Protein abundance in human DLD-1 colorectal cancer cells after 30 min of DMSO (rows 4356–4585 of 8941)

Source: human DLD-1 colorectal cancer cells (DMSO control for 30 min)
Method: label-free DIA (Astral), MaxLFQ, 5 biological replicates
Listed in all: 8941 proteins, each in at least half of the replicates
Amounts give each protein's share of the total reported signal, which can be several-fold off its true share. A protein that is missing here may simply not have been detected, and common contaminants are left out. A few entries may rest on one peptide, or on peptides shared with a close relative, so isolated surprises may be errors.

{"rank": 4356, "gene": "NSMCE2", "abundance (ppm)": 14, "found_in": "5/5"}
{"rank": 4357, "gene": "SPAG5", "abundance (ppm)": 14, "found_in": "5/5"}
{"rank": 4358, "gene": "PLD1", "abundance (ppm)": 14, "found_in": "5/5"}
{"rank": 4359, "gene": "TAB1", "abundance (ppm)": 14, "found_in": "5/5"}
{"rank": 4360, "gene": "SLC7A2", "abundance (ppm)": 14, "found_in": "5/5"}
{"rank": 4361, "gene": "CHDH", "abundance (ppm)": 14, "found_in": "5/5"}
{"rank": 4362, "gene": "PRKCA", "abundance (ppm)": 14, "found_in": "5/5"}
{"rank": 4363, "gene": "IREB2", "abundance (ppm)": 14, "found_in": "5/5"}
{"rank": 4364, "gene": "ARHGEF5", "abundance (ppm)": 14, "found_in": "5/5"}
{"rank": 4365, "gene": "ZNF593", "abundance (ppm)": 14, "found_in": "5/5"}
{"rank": 4366, "gene": "TXNDC15", "abundance (ppm)": 14, "found_in": "5/5"}
{"rank": 4367, "gene": "MRPS12", "abundance (ppm)": 14, "found_in": "5/5"}
{"rank": 4368, "gene": "DHX38", "abundance (ppm)": 14, "found_in": "5/5"}
{"rank": 4369, "gene": "STK3", "abundance (ppm)": 14, "found_in": "5/5"}
{"rank": 4370, "gene": "NHEJ1", "abundance (ppm)": 14, "found_in": "5/5"}
{"rank": 4371, "gene": "MTARC1", "abundance (ppm)": 14, "found_in": "5/5"}
{"rank": 4372, "gene": "MT-ND4", "abundance (ppm)": 14, "found_in": "5/5"}
{"rank": 4373, "gene": "AGMAT", "abundance (ppm)": 14, "found_in": "5/5"}
{"rank": 4374, "gene": "MKLN1", "abundance (ppm)": 14, "found_in": "5/5"}
{"rank": 4375, "gene": "CPT1A", "abundance (ppm)": 14, "found_in": "5/5"}
{"rank": 4376, "gene": "INTS5", "abundance (ppm)": 14, "found_in": "5/5"}
{"rank": 4377, "gene": "SOS1", "abundance (ppm)": 14, "found_in": "5/5"}
{"rank": 4378, "gene": "ZNF93", "abundance (ppm)": 14, "found_in": "4/5"}
{"rank": 4379, "gene": "STRN4", "abundance (ppm)": 14, "found_in": "5/5"}
{"rank": 4380, "gene": "PI4KB", "abundance (ppm)": 14, "found_in": "5/5"}
{"rank": 4381, "gene": "SELENBP1", "abundance (ppm)": 14, "found_in": "5/5"}
{"rank": 4382, "gene": "ASCC2", "abundance (ppm)": 14, "found_in": "5/5"}
{"rank": 4383, "gene": "PIP5K1A", "abundance (ppm)": 14, "found_in": "5/5"}
{"rank": 4384, "gene": "INPP5B", "abundance (ppm)": 14, "found_in": "5/5"}
{"rank": 4385, "gene": "TSC22D1", "abundance (ppm)": 14, "found_in": "5/5"}
{"rank": 4386, "gene": "SHCBP1", "abundance (ppm)": 14, "found_in": "5/5"}
{"rank": 4387, "gene": "LIG4", "abundance (ppm)": 14, "found_in": "5/5"}
{"rank": 4388, "gene": "ATP6V0C", "abundance (ppm)": 14, "found_in": "5/5"}
{"rank": 4389, "gene": "SMARCA2", "abundance (ppm)": 14, "found_in": "5/5"}
{"rank": 4390, "gene": "ARPIN", "abundance (ppm)": 14, "found_in": "5/5"}
{"rank": 4391, "gene": "DNAJC21", "abundance (ppm)": 14, "found_in": "5/5"}
{"rank": 4392, "gene": "TRADD", "abundance (ppm)": 14, "found_in": "5/5"}
{"rank": 4393, "gene": "BRD3", "abundance (ppm)": 14, "found_in": "5/5"}
{"rank": 4394, "gene": "SLC39A6", "abundance (ppm)": 14, "found_in": "5/5"}
{"rank": 4395, "gene": "LRSAM1", "abundance (ppm)": 14, "found_in": "5/5"}
{"rank": 4396, "gene": "PCLAF", "abundance (ppm)": 14, "found_in": "5/5"}
{"rank": 4397, "gene": "TMEM222", "abundance (ppm)": 14, "found_in": "5/5"}
{"rank": 4398, "gene": "FBXL18", "abundance (ppm)": 14, "found_in": "5/5"}
{"rank": 4399, "gene": "NFIC", "abundance (ppm)": 14, "found_in": "5/5"}
{"rank": 4400, "gene": "NPTN", "abundance (ppm)": 14, "found_in": "5/5"}
{"rank": 4401, "gene": "IFI30", "abundance (ppm)": 14, "found_in": "5/5"}
{"rank": 4402, "gene": "EPHB4", "abundance (ppm)": 14, "found_in": "5/5"}
{"rank": 4403, "gene": "MSRB2", "abundance (ppm)": 14, "found_in": "5/5"}
{"rank": 4404, "gene": "IFT20", "abundance (ppm)": 14, "found_in": "5/5"}
{"rank": 4405, "gene": "KLC4", "abundance (ppm)": 14, "found_in": "5/5"}
{"rank": 4406, "gene": "UBN1", "abundance (ppm)": 14, "found_in": "5/5"}
{"rank": 4407, "gene": "BRAT1", "abundance (ppm)": 14, "found_in": "5/5"}
{"rank": 4408, "gene": "INPP1", "abundance (ppm)": 14, "found_in": "5/5"}
{"rank": 4409, "gene": "AGPAT3", "abundance (ppm)": 14, "found_in": "5/5"}
{"rank": 4410, "gene": "ATRX", "abundance (ppm)": 14, "found_in": "5/5"}
{"rank": 4411, "gene": "UNG", "abundance (ppm)": 14, "found_in": "5/5"}
{"rank": 4412, "gene": "RAD51AP1", "abundance (ppm)": 14, "found_in": "5/5"}
{"rank": 4413, "gene": "POLE4", "abundance (ppm)": 14, "found_in": "5/5"}
{"rank": 4414, "gene": "C19orf12", "abundance (ppm)": 14, "found_in": "5/5"}
{"rank": 4415, "gene": "GPAA1", "abundance (ppm)": 14, "found_in": "5/5"}
{"rank": 4416, "gene": "EHMT1", "abundance (ppm)": 14, "found_in": "5/5"}
{"rank": 4417, "gene": "KIF3B", "abundance (ppm)": 14, "found_in": "5/5"}
{"rank": 4418, "gene": "SMYD2", "abundance (ppm)": 14, "found_in": "5/5"}
{"rank": 4419, "gene": "TRIM24", "abundance (ppm)": 14, "found_in": "5/5"}
{"rank": 4420, "gene": "NEU1", "abundance (ppm)": 14, "found_in": "5/5"}
{"rank": 4421, "gene": "CHD8", "abundance (ppm)": 14, "found_in": "5/5"}
{"rank": 4422, "gene": "MED22", "abundance (ppm)": 14, "found_in": "5/5"}
{"rank": 4423, "gene": "CRYBG3", "abundance (ppm)": 14, "found_in": "5/5"}
{"rank": 4424, "gene": "ERAP2", "abundance (ppm)": 14, "found_in": "5/5"}
{"rank": 4425, "gene": "NEO1", "abundance (ppm)": 14, "found_in": "5/5"}
{"rank": 4426, "gene": "TTC38", "abundance (ppm)": 14, "found_in": "5/5"}
{"rank": 4427, "gene": "CD320", "abundance (ppm)": 14, "found_in": "5/5"}
{"rank": 4428, "gene": "NMNAT1", "abundance (ppm)": 14, "found_in": "5/5"}
{"rank": 4429, "gene": "MAN2B2", "abundance (ppm)": 14, "found_in": "5/5"}
{"rank": 4430, "gene": "CRELD1", "abundance (ppm)": 14, "found_in": "5/5"}
{"rank": 4431, "gene": "MED15", "abundance (ppm)": 14, "found_in": "5/5"}
{"rank": 4432, "gene": "NIPBL", "abundance (ppm)": 14, "found_in": "5/5"}
{"rank": 4433, "gene": "SPTLC2", "abundance (ppm)": 14, "found_in": "5/5"}
{"rank": 4434, "gene": "SCRN2", "abundance (ppm)": 14, "found_in": "5/5"}
{"rank": 4435, "gene": "ZNF462", "abundance (ppm)": 14, "found_in": "5/5"}
{"rank": 4436, "gene": "PMF1", "abundance (ppm)": 14, "found_in": "5/5"}
{"rank": 4437, "gene": "COL1A1", "abundance (ppm)": 14, "found_in": "5/5"}
{"rank": 4438, "gene": "GOSR1", "abundance (ppm)": 14, "found_in": "5/5"}
{"rank": 4439, "gene": "APOOL", "abundance (ppm)": 14, "found_in": "5/5"}
{"rank": 4440, "gene": "WWP2", "abundance (ppm)": 14, "found_in": "5/5"}
{"rank": 4441, "gene": "AIDA", "abundance (ppm)": 14, "found_in": "5/5"}
{"rank": 4442, "gene": "MIDEAS", "abundance (ppm)": 14, "found_in": "5/5"}
{"rank": 4443, "gene": "ETFDH", "abundance (ppm)": 14, "found_in": "5/5"}
{"rank": 4444, "gene": "DHX37", "abundance (ppm)": 14, "found_in": "5/5"}
{"rank": 4445, "gene": "GTF3C6", "abundance (ppm)": 14, "found_in": "5/5"}
{"rank": 4446, "gene": "COMMD5", "abundance (ppm)": 14, "found_in": "5/5"}
{"rank": 4447, "gene": "ANKRD27", "abundance (ppm)": 14, "found_in": "5/5"}
{"rank": 4448, "gene": "CTDP1", "abundance (ppm)": 14, "found_in": "5/5"}
{"rank": 4449, "gene": "INTS9", "abundance (ppm)": 14, "found_in": "5/5"}
{"rank": 4450, "gene": "DVL3", "abundance (ppm)": 14, "found_in": "5/5"}
{"rank": 4451, "gene": "STEEP1", "abundance (ppm)": 14, "found_in": "5/5"}
{"rank": 4452, "gene": "ABCB10", "abundance (ppm)": 14, "found_in": "5/5"}
{"rank": 4453, "gene": "MMTAG2", "abundance (ppm)": 14, "found_in": "5/5"}
{"rank": 4454, "gene": "TBC1D24", "abundance (ppm)": 14, "found_in": "5/5"}
{"rank": 4455, "gene": "NRF1", "abundance (ppm)": 14, "found_in": "5/5"}
{"rank": 4456, "gene": "ARFGEF2", "abundance (ppm)": 14, "found_in": "5/5"}
{"rank": 4457, "gene": "MICU1", "abundance (ppm)": 14, "found_in": "5/5"}
{"rank": 4458, "gene": "TMEM230", "abundance (ppm)": 14, "found_in": "5/5"}
{"rank": 4459, "gene": "ZNHIT6", "abundance (ppm)": 14, "found_in": "5/5"}
{"rank": 4460, "gene": "PIK3R4", "abundance (ppm)": 14, "found_in": "5/5"}
{"rank": 4461, "gene": "ABCB7", "abundance (ppm)": 14, "found_in": "5/5"}
{"rank": 4462, "gene": "ANKS1A", "abundance (ppm)": 14, "found_in": "5/5"}
{"rank": 4463, "gene": "MALT1", "abundance (ppm)": 14, "found_in": "5/5"}
{"rank": 4464, "gene": "PPM1H", "abundance (ppm)": 14, "found_in": "5/5"}
{"rank": 4465, "gene": "FAM107B", "abundance (ppm)": 14, "found_in": "5/5"}
{"rank": 4466, "gene": "APOBEC3F", "abundance (ppm)": 14, "found_in": "5/5"}
{"rank": 4467, "gene": "GEMIN2", "abundance (ppm)": 14, "found_in": "5/5"}
{"rank": 4468, "gene": "TRAPPC5", "abundance (ppm)": 14, "found_in": "5/5"}
{"rank": 4469, "gene": "BAG1", "abundance (ppm)": 14, "found_in": "5/5"}
{"rank": 4470, "gene": "TRMT2A", "abundance (ppm)": 14, "found_in": "5/5"}
{"rank": 4471, "gene": "POMK", "abundance (ppm)": 14, "found_in": "5/5"}
{"rank": 4472, "gene": "AFTPH", "abundance (ppm)": 14, "found_in": "5/5"}
{"rank": 4473, "gene": "RNASET2", "abundance (ppm)": 14, "found_in": "5/5"}
{"rank": 4474, "gene": "BCKDK", "abundance (ppm)": 14, "found_in": "5/5"}
{"rank": 4475, "gene": "TRAF6", "abundance (ppm)": 14, "found_in": "5/5"}
{"rank": 4476, "gene": "RPL26L1", "abundance (ppm)": 14, "found_in": "5/5"}
{"rank": 4477, "gene": "POU2F1", "abundance (ppm)": 14, "found_in": "5/5"}
{"rank": 4478, "gene": "NVL", "abundance (ppm)": 14, "found_in": "5/5"}
{"rank": 4479, "gene": "JMY", "abundance (ppm)": 14, "found_in": "5/5"}
{"rank": 4480, "gene": "PLK1", "abundance (ppm)": 14, "found_in": "5/5"}
{"rank": 4481, "gene": "OTULIN", "abundance (ppm)": 14, "found_in": "5/5"}
{"rank": 4482, "gene": "TMEM128", "abundance (ppm)": 14, "found_in": "5/5"}
{"rank": 4483, "gene": "STK4", "abundance (ppm)": 14, "found_in": "5/5"}
{"rank": 4484, "gene": "DNTTIP1", "abundance (ppm)": 14, "found_in": "5/5"}
{"rank": 4485, "gene": "POFUT2", "abundance (ppm)": 14, "found_in": "5/5"}
{"rank": 4486, "gene": "STAU2", "abundance (ppm)": 14, "found_in": "5/5"}
{"rank": 4487, "gene": "TRAPPC12", "abundance (ppm)": 14, "found_in": "5/5"}
{"rank": 4488, "gene": "ZC3H8", "abundance (ppm)": 14, "found_in": "5/5"}
{"rank": 4489, "gene": "OXSM", "abundance (ppm)": 14, "found_in": "5/5"}
{"rank": 4490, "gene": "CMC2", "abundance (ppm)": 14, "found_in": "5/5"}
{"rank": 4491, "gene": "GFER", "abundance (ppm)": 14, "found_in": "5/5"}
{"rank": 4492, "gene": "PHC3", "abundance (ppm)": 14, "found_in": "5/5"}
{"rank": 4493, "gene": "CDC42BPG", "abundance (ppm)": 13, "found_in": "5/5"}
{"rank": 4494, "gene": "ASCC3", "abundance (ppm)": 13, "found_in": "5/5"}
{"rank": 4495, "gene": "TYW3", "abundance (ppm)": 13, "found_in": "5/5"}
{"rank": 4496, "gene": "POLR3E", "abundance (ppm)": 13, "found_in": "5/5"}
{"rank": 4497, "gene": "GLUL", "abundance (ppm)": 13, "found_in": "5/5"}
{"rank": 4498, "gene": "NFATC2IP", "abundance (ppm)": 13, "found_in": "5/5"}
{"rank": 4499, "gene": "MPP1", "abundance (ppm)": 13, "found_in": "5/5"}
{"rank": 4500, "gene": "NR2F6", "abundance (ppm)": 13, "found_in": "5/5"}
{"rank": 4501, "gene": "FBXL15", "abundance (ppm)": 13, "found_in": "5/5"}
{"rank": 4502, "gene": "LACTB", "abundance (ppm)": 13, "found_in": "5/5"}
{"rank": 4503, "gene": "CYP2S1", "abundance (ppm)": 13, "found_in": "5/5"}
{"rank": 4504, "gene": "GGCX", "abundance (ppm)": 13, "found_in": "5/5"}
{"rank": 4505, "gene": "C6orf120", "abundance (ppm)": 13, "found_in": "5/5"}
{"rank": 4506, "gene": "PCF11", "abundance (ppm)": 13, "found_in": "5/5"}
{"rank": 4507, "gene": "BRD8", "abundance (ppm)": 13, "found_in": "5/5"}
{"rank": 4508, "gene": "PPP2R5A", "abundance (ppm)": 13, "found_in": "5/5"}
{"rank": 4509, "gene": "ARHGEF12", "abundance (ppm)": 13, "found_in": "5/5"}
{"rank": 4510, "gene": "RAI14", "abundance (ppm)": 13, "found_in": "5/5"}
{"rank": 4511, "gene": "FAM133B", "abundance (ppm)": 13, "found_in": "5/5"}
{"rank": 4512, "gene": "NME3", "abundance (ppm)": 13, "found_in": "5/5"}
{"rank": 4513, "gene": "HID1", "abundance (ppm)": 13, "found_in": "5/5"}
{"rank": 4514, "gene": "LPCAT2", "abundance (ppm)": 13, "found_in": "5/5"}
{"rank": 4515, "gene": "EXOC6", "abundance (ppm)": 13, "found_in": "5/5"}
{"rank": 4516, "gene": "CNOT10", "abundance (ppm)": 13, "found_in": "5/5"}
{"rank": 4517, "gene": "CDC123", "abundance (ppm)": 13, "found_in": "5/5"}
{"rank": 4518, "gene": "DESI1", "abundance (ppm)": 13, "found_in": "5/5"}
{"rank": 4519, "gene": "NFYC", "abundance (ppm)": 13, "found_in": "5/5"}
{"rank": 4520, "gene": "NDUFB7", "abundance (ppm)": 13, "found_in": "5/5"}
{"rank": 4521, "gene": "SH3GL2", "abundance (ppm)": 13, "found_in": "5/5"}
{"rank": 4522, "gene": "TRAF3IP1", "abundance (ppm)": 13, "found_in": "5/5"}
{"rank": 4523, "gene": "FLYWCH1", "abundance (ppm)": 13, "found_in": "5/5"}
{"rank": 4524, "gene": "ACSF2", "abundance (ppm)": 13, "found_in": "5/5"}
{"rank": 4525, "gene": "TSPYL1", "abundance (ppm)": 13, "found_in": "5/5"}
{"rank": 4526, "gene": "SMARCD1", "abundance (ppm)": 13, "found_in": "5/5"}
{"rank": 4527, "gene": "ZCCHC9", "abundance (ppm)": 13, "found_in": "5/5"}
{"rank": 4528, "gene": "MVB12A", "abundance (ppm)": 13, "found_in": "5/5"}
{"rank": 4529, "gene": "PHACTR4", "abundance (ppm)": 13, "found_in": "5/5"}
{"rank": 4530, "gene": "FARP1", "abundance (ppm)": 13, "found_in": "5/5"}
{"rank": 4531, "gene": "ZC3HAV1L", "abundance (ppm)": 13, "found_in": "5/5"}
{"rank": 4532, "gene": "GEMIN6", "abundance (ppm)": 13, "found_in": "5/5"}
{"rank": 4533, "gene": "CRBN", "abundance (ppm)": 13, "found_in": "5/5"}
{"rank": 4534, "gene": "ZBTB10", "abundance (ppm)": 13, "found_in": "5/5"}
{"rank": 4535, "gene": "GIPC2", "abundance (ppm)": 13, "found_in": "3/5"}
{"rank": 4536, "gene": "VEZT", "abundance (ppm)": 13, "found_in": "5/5"}
{"rank": 4537, "gene": "GXYLT1", "abundance (ppm)": 13, "found_in": "5/5"}
{"rank": 4538, "gene": "MRPL35", "abundance (ppm)": 13, "found_in": "5/5"}
{"rank": 4539, "gene": "ARFGEF1", "abundance (ppm)": 13, "found_in": "5/5"}
{"rank": 4540, "gene": "HOXB9", "abundance (ppm)": 13, "found_in": "5/5"}
{"rank": 4541, "gene": "PAAF1", "abundance (ppm)": 13, "found_in": "5/5"}
{"rank": 4542, "gene": "USP13", "abundance (ppm)": 13, "found_in": "5/5"}
{"rank": 4543, "gene": "TBC1D10A", "abundance (ppm)": 13, "found_in": "5/5"}
{"rank": 4544, "gene": "TTC12", "abundance (ppm)": 13, "found_in": "5/5"}
{"rank": 4545, "gene": "MTCH1", "abundance (ppm)": 13, "found_in": "5/5"}
{"rank": 4546, "gene": "SLC35E1", "abundance (ppm)": 13, "found_in": "5/5"}
{"rank": 4547, "gene": "BAZ2A", "abundance (ppm)": 13, "found_in": "5/5"}
{"rank": 4548, "gene": "SP2", "abundance (ppm)": 13, "found_in": "5/5"}
{"rank": 4549, "gene": "WASH6P", "abundance (ppm)": 13, "found_in": "5/5"}
{"rank": 4550, "gene": "FPGS", "abundance (ppm)": 13, "found_in": "5/5"}
{"rank": 4551, "gene": "DTX3L", "abundance (ppm)": 13, "found_in": "5/5"}
{"rank": 4552, "gene": "ATP2B3", "abundance (ppm)": 13, "found_in": "5/5"}
{"rank": 4553, "gene": "RIOX1", "abundance (ppm)": 13, "found_in": "5/5"}
{"rank": 4554, "gene": "CDC42EP1", "abundance (ppm)": 13, "found_in": "5/5"}
{"rank": 4555, "gene": "LITAF", "abundance (ppm)": 13, "found_in": "5/5"}
{"rank": 4556, "gene": "OS9", "abundance (ppm)": 13, "found_in": "5/5"}
{"rank": 4557, "gene": "VCPIP1", "abundance (ppm)": 13, "found_in": "5/5"}
{"rank": 4558, "gene": "RBFOX2", "abundance (ppm)": 13, "found_in": "5/5"}
{"rank": 4559, "gene": "JUND", "abundance (ppm)": 13, "found_in": "5/5"}
{"rank": 4560, "gene": "CIC", "abundance (ppm)": 13, "found_in": "5/5"}
{"rank": 4561, "gene": "AKAP13", "abundance (ppm)": 13, "found_in": "5/5"}
{"rank": 4562, "gene": "RIPOR1", "abundance (ppm)": 13, "found_in": "5/5"}
{"rank": 4563, "gene": "CHAF1A", "abundance (ppm)": 13, "found_in": "5/5"}
{"rank": 4564, "gene": "CCNT2", "abundance (ppm)": 13, "found_in": "5/5"}
{"rank": 4565, "gene": "GIT2", "abundance (ppm)": 13, "found_in": "5/5"}
{"rank": 4566, "gene": "PSMB10", "abundance (ppm)": 13, "found_in": "5/5"}
{"rank": 4567, "gene": "XPNPEP3", "abundance (ppm)": 13, "found_in": "5/5"}
{"rank": 4568, "gene": "SPNS1", "abundance (ppm)": 13, "found_in": "5/5"}
{"rank": 4569, "gene": "CBLL1", "abundance (ppm)": 13, "found_in": "5/5"}
{"rank": 4570, "gene": "GALK2", "abundance (ppm)": 13, "found_in": "5/5"}
{"rank": 4571, "gene": "POLRMT", "abundance (ppm)": 13, "found_in": "5/5"}
{"rank": 4572, "gene": "SPRYD7", "abundance (ppm)": 13, "found_in": "5/5"}
{"rank": 4573, "gene": "PTPRK", "abundance (ppm)": 13, "found_in": "5/5"}
{"rank": 4574, "gene": "CEP170B", "abundance (ppm)": 13, "found_in": "5/5"}
{"rank": 4575, "gene": "PARD3B", "abundance (ppm)": 13, "found_in": "5/5"}
{"rank": 4576, "gene": "OCRL", "abundance (ppm)": 13, "found_in": "5/5"}
{"rank": 4577, "gene": "ORMDL2", "abundance (ppm)": 13, "found_in": "5/5"}
{"rank": 4578, "gene": "RAF1", "abundance (ppm)": 13, "found_in": "5/5"}
{"rank": 4579, "gene": "CIB1", "abundance (ppm)": 13, "found_in": "5/5"}
{"rank": 4580, "gene": "BAD", "abundance (ppm)": 13, "found_in": "5/5"}
{"rank": 4581, "gene": "ZMYND8", "abundance (ppm)": 13, "found_in": "5/5"}
{"rank": 4582, "gene": "ZC3H13", "abundance (ppm)": 13, "found_in": "5/5"}
{"rank": 4583, "gene": "LMF2", "abundance (ppm)": 13, "found_in": "5/5"}
{"rank": 4584, "gene": "ANAPC5", "abundance (ppm)": 13, "found_in": "5/5"}
{"rank": 4585, "gene": "RLIG1", "abundance (ppm)": 13, "found_in": "5/5"}